# COPS7A COP9 signalosome subunit 7A, Chlorocebus sabaeus

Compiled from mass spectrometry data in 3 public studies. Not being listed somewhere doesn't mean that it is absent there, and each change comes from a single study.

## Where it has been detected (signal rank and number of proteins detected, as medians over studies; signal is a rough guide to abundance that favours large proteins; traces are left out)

• COS-7 cells [rank 2000 of 7900 (1 study)]
• Vero E6 cells [rank 1600 of 4000 (1 study)]
• Vero E6 cells (Chlorocebus sabaeus with Severe acute respiratory syndrome coronavirus 2) [rank 2000 of 4300 (2 studies, 1800 to 2200)]